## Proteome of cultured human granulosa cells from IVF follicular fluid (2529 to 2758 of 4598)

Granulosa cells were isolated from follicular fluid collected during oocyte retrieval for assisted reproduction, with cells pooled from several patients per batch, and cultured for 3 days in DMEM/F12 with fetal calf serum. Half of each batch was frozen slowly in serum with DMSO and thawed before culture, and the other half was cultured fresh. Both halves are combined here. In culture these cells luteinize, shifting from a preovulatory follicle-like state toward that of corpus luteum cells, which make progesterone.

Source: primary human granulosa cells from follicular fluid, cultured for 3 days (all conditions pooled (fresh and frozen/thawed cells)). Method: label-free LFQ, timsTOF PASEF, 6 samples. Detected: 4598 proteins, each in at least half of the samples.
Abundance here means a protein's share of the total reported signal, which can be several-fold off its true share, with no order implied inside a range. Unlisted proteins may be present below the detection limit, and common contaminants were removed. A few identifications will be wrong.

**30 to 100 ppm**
* ABHD5, 1-acylglycerol-3-phosphate O-acyltransferase ABHD5
* ACOT7, Cytosolic acyl coenzyme A thioester hydrolase
* ACOT8, Acyl-coenzyme A thioesterase 8
* AGTRAP, Type-1 angiotensin II receptor-associated protein
* ALDH16A1, Aldehyde dehydrogenase family 16 member A1
* ALDH4A1, Delta-1-pyrroline-5-carboxylate dehydrogenase, mitochondrial
* ALG9, Alpha-1,2-mannosyltransferase ALG9
* ANO10, Anoctamin-10
* AOC3, Amine oxidase [copper-containing] 3
* AP3S1, AP-3 complex subunit sigma-1
* APOOL, MICOS complex subunit MIC27
* ARHGEF7, Rho guanine nucleotide exchange factor 7
* ARIH2, E3 ubiquitin-protein ligase ARIH2
* ARMC8, Armadillo repeat-containing protein 8
* ARPC5L, Actin-related protein 2/3 complex subunit 5-like protein
* ASCC2, Activating signal cointegrator 1 complex subunit 2
* ASNS, Asparagine synthetase [glutamine-hydrolyzing]
* ATP2B1, Plasma membrane calcium-transporting ATPase 1
* ATP5MK, ATP synthase F(0) complex subunit k, mitochondrial
* ATP6AP1, V-type proton ATPase subunit S1
* ATPAF2, ATP synthase mitochondrial F1 complex assembly factor 2
* BABAM1, BRISC and BRCA1-A complex member 1
* BNIP1, Vesicle transport protein SEC20
* BNIP3, BCL2/adenovirus E1B 19 kDa protein-interacting protein 3
* BNIP3L, BCL2/adenovirus E1B 19 kDa protein-interacting protein 3-like
* BTAF1, TATA-binding protein-associated factor 172
* C11orf54, Ester hydrolase C11orf54
* C12orf57, Protein C10
* CA4, Carbonic anhydrase 4
* CAPN5, Calpain-5
* CC2D1A, Coiled-coil and C2 domain-containing protein 1A
* CDK1, Cyclin-dependent kinase 1
* CERT1, Ceramide transfer protein
* CETN2, Centrin-2
* CIAPIN1, Anamorsin
* CMBL, Carboxymethylenebutenolidase homolog
* COA3, Cytochrome c oxidase assembly factor 3 homolog, mitochondrial
* COX20, Cytochrome c oxidase assembly protein COX20, mitochondrial
* CPQ, Carboxypeptidase Q
* CRABP2, Cellular retinoic acid-binding protein 2
* CSNK2B, Casein kinase II subunit beta
* CTR9, RNA polymerase-associated protein CTR9 homolog
* CTSZ, Cathepsin Z
* DAB2IP, Disabled homolog 2-interacting protein
* DAP, Death-associated protein 1
* DARS2, Aspartate--tRNA ligase, mitochondrial
* DCAF7, DDB1- and CUL4-associated factor 7
* DCTN3, Dynactin subunit 3
* DDX39A, ATP-dependent RNA helicase DDX39A
* DFFA, DNA fragmentation factor subunit alpha
* DIAPH1, Protein diaphanous homolog 1
* DIS3, Exosome complex exonuclease RRP44
* DNAJC8, DnaJ homolog subfamily C member 8
* DNASE2, Deoxyribonuclease-2-alpha
* DR1, Protein Dr1
* DSE, Dermatan-sulfate epimerase
* DUOX2, Dual oxidase 2
* EGLN1, Egl nine homolog 1
* EIF2B4, Translation initiation factor eIF-2B subunit delta
* ELP1, Elongator complex protein 1
* EPHA2, Ephrin type-A receptor 2
* EPPK1, Epiplakin
* EXOG, Nuclease EXOG, mitochondrial
* EXOSC8, Exosome complex component RRP43
* FADS1, Acyl-CoA (8-3)-desaturase
* FAM107B, Protein FAM107B
* FAM98A, Protein FAM98A
* FLAD1, FAD synthase
* FOSL2, Fos-related antigen 2
* GEMIN4, Gem-associated protein 4
* GFUS, GDP-L-fucose synthase
* GGA1, ADP-ribosylation factor-binding protein GGA1
* GMFB, Glia maturation factor beta
* GNB4, Guanine nucleotide-binding protein subunit beta-4
* GNL1, Guanine nucleotide-binding protein-like 1
* GOLGA1, Golgin subfamily A member 1
* GOLGA7, Golgin subfamily A member 7
* GOLIM4, Golgi integral membrane protein 4
* GON7, EKC/KEOPS complex subunit GON7
* GRB2, Growth factor receptor-bound protein 2
* GRWD1, Glutamate-rich WD repeat-containing protein 1
* GSDMD, Gasdermin-D
* GSK3B, Glycogen synthase kinase-3 beta
* GTPBP1, GTP-binding protein 1
* HLTF, Helicase-like transcription factor
* HMGN5, High mobility group nucleosome-binding domain-containing protein 5
* HOMER3, Homer protein homolog 3
* HSBP1, Heat shock factor-binding protein 1
* INPPL1, Phosphatidylinositol 3,4,5-trisphosphate 5-phosphatase 2
* INTS14, Integrator complex subunit 14
* IPO11, Importin-11
* IRGQ, Immunity-related GTPase family Q protein
* IST1, IST1 homolog
* LIPE, Hormone-sensitive lipase
* LNPK, Endoplasmic reticulum junction formation protein lunapark
* LSM14A, Protein LSM14 homolog A
* LYPLA1, Acyl-protein thioesterase 1
* LYRM7, Complex III assembly factor LYRM7
* MAOB, Amine oxidase [flavin-containing] B
* MBLAC2, Acyl-coenzyme A thioesterase MBLAC2
* MCOLN1, Mucolipin-1
* MDN1, Midasin
* MEAK7, MTOR-associated protein MEAK7
* MFF, Mitochondrial fission factor
* MGRN1, E3 ubiquitin-protein ligase MGRN1
* MLYCD, Malonyl-CoA decarboxylase, mitochondrial
* MMP24OS, Protein MMP24OS
* MON2, Protein MON2 homolog
* MOSPD2, Motile sperm domain-containing protein 2
* MPZL1, Myelin protein zero-like protein 1
* MRPL14, Large ribosomal subunit protein uL14m
* MRPL28, Large ribosomal subunit protein bL28m
* MRPL39, Large ribosomal subunit protein mL39
* MRPS23, Small ribosomal subunit protein mS23
* MSH6, DNA mismatch repair protein Msh6
* MT-ATP8, ATP synthase F(0) complex subunit 8
* MT-ND1, NADH-ubiquinone oxidoreductase chain 1
* MTMR6, Phosphatidylinositol-3,5-bisphosphate 3-phosphatase MTMR6
* NDUFA12, NADH dehydrogenase [ubiquinone] 1 alpha subcomplex subunit 12
* NDUFAB1, Acyl carrier protein, mitochondrial
* NDUFB11, NADH dehydrogenase [ubiquinone] 1 beta subcomplex subunit 11, mitochondrial
* NFIC, Nuclear factor 1 C-type
* NHERF1, Na(+)/H(+) exchange regulatory cofactor NHE-RF1
* NPM3, Nucleoplasmin-3
* NQO2, Ribosyldihydronicotinamide dehydrogenase [quinone]
* NT5DC2, 5'-nucleotidase domain-containing protein 2
* NUDT9, ADP-ribose pyrophosphatase, mitochondrial
* NUP43, Nucleoporin Nup43
* NUP58, Nucleoporin p58/p45
* NUP85, Nuclear pore complex protein Nup85
* OSTF1, Osteoclast-stimulating factor 1
* PALS2, Protein PALS2
* PDCD5, Programmed cell death protein 5
* PDE12, 2',5'-phosphodiesterase 12
* PEF1, Peflin
* PELO, Protein pelota homolog
* PELP1, Proline-, glutamic acid- and leucine-rich protein 1
* PHIP, PH-interacting protein
* PIP4K2A, Phosphatidylinositol 5-phosphate 4-kinase type-2 alpha
* PLCB3, 1-phosphatidylinositol 4,5-bisphosphate phosphodiesterase beta-3
* PLCG1, 1-phosphatidylinositol 4,5-bisphosphate phosphodiesterase gamma-1
* PLXND1, Plexin-D1
* POLR2B, DNA-directed RNA polymerase II subunit RPB2
* PPFIA1, Liprin-alpha-1
* PPID, Peptidyl-prolyl cis-trans isomerase D
* PPIE, Peptidyl-prolyl cis-trans isomerase E
* PPP4C, Serine/threonine-protein phosphatase 4 catalytic subunit
* PRKAG1, 5'-AMP-activated protein kinase subunit gamma-1
* PTPN12, Tyrosine-protein phosphatase non-receptor type 12
* PURA, Transcriptional activator protein Pur-alpha
* PURB, Transcriptional regulator protein Pur-beta
* RABGGTA, Geranylgeranyl transferase type-2 subunit alpha
* RAD23A, UV excision repair protein RAD23 homolog A
* RALY, RNA-binding protein Raly
* RANBP9, Ran-binding protein 9
* RBBP9, Serine hydrolase RBBP9
* RBM10, RNA-binding protein 10
* RBM22, Pre-mRNA-splicing factor RBM22
* RECQL, ATP-dependent DNA helicase Q1
* RNF170, E3 ubiquitin-protein ligase RNF170
* RNF20, E3 ubiquitin-protein ligase BRE1A
* RPA3, Replication protein A 14 kDa subunit
* RPE, Ribulose-phosphate 3-epimerase
* RPF2, Ribosome production factor 2 homolog
* RPS26/RPS26P11, Small ribosomal subunit protein eS26
* RPS9, Small ribosomal subunit protein uS4
* RPTOR, Regulatory-associated protein of mTOR
* SCD5, Stearoyl-CoA desaturase 5
* SCYL3, Protein-associating with the carboxyl-terminal domain of ezrin
* SDF2, Stromal cell-derived factor 2
* SDHAF2, Succinate dehydrogenase assembly factor 2, mitochondrial
* SEC24A, Protein transport protein Sec24A
* SEH1L, Nucleoporin SEH1
* SERPINI1, Neuroserpin
* SETX, Probable helicase senataxin
* SLC30A1, Proton-coupled zinc antiporter SLC30A1
* SLC39A6, Zinc transporter ZIP6
* SLC46A3, Lysosomal proton-coupled steroid conjugate and bile acid symporter SLC46A3
* SLC4A7, Sodium bicarbonate cotransporter 3
* SMAP, Small acidic protein
* SMARCD2, SWI/SNF-related matrix-associated actin-dependent regulator of chromatin subfamily D member 2
* SMARCE1, SWI/SNF-related matrix-associated actin-dependent regulator of chromatin subfamily E member 1
* SNRPB2, U2 small nuclear ribonucleoprotein B''
* SNTB2, Beta-2-syntrophin
* SNX18, Sorting nexin-18
* SNX3, Sorting nexin-3
* SPECC1L, Cytospin-A
* SPG21, Maspardin
* SREK1, Splicing regulatory glutamine/lysine-rich protein 1
* SRP19, Signal recognition particle 19 kDa protein
* STBD1, Starch-binding domain-containing protein 1
* STX16, Syntaxin-16
* STXBP1, Syntaxin-binding protein 1
* TARS2, Threonine--tRNA ligase, mitochondrial
* THYN1, Thymocyte nuclear protein 1
* TMEM209, Transmembrane protein 209
* TMEM87B, Transmembrane protein 87B
* TMF1, TATA element modulatory factor
* TMT1A, Thiol S-methyltransferase TMT1A
* TOR1B, Torsin-1B
* TRABD, TraB domain-containing protein
* TRAM1, Translocating chain-associated membrane protein 1
* TRAPPC3, Trafficking protein particle complex subunit 3
* TRAPPC8, Trafficking protein particle complex subunit 8
* TXNDC15, Thioredoxin domain-containing protein 15
* UBAP1, Ubiquitin-associated protein 1
* UBE2G1, Ubiquitin-conjugating enzyme E2 G1
* UBE2L6, Ubiquitin/ISG15-conjugating enzyme E2 L6
* UQCRH/UQCRHL, Cytochrome b-c1 complex subunit 6, mitochondrial
* UQCRQ, Cytochrome b-c1 complex subunit 8
* USP24, Ubiquitin carboxyl-terminal hydrolase 24
* UTP15, U3 small nucleolar RNA-associated protein 15 homolog
* UTP20, Small subunit processome component 20 homolog
* UTP3, Something about silencing protein 10
* VCAM1, Vascular cell adhesion protein 1
* VMA22, Vacuolar ATPase assembly protein VMA22
* VPS13A, Intermembrane lipid transfer protein VPS13A
* VTI1B, Vesicle transport through interaction with t-SNAREs homolog 1B
* WARS2, Tryptophan--tRNA ligase, mitochondrial
* WASL, Actin nucleation-promoting factor WASL
* WDR12, Ribosome biogenesis protein WDR12
* WDR18, WD repeat-containing protein 18
* WDR43, WD repeat-containing protein 43
* WDR44, WD repeat-containing protein 44
* YIF1B, Protein YIF1B
* YKT6, Synaptobrevin homolog YKT6
* ZC3H18, Zinc finger CCCH domain-containing protein 18
* ZC3H4, Zinc finger CCCH domain-containing protein 4
* ZMYM3, Zinc finger MYM-type protein 3
* ZNF428, Zinc finger protein 428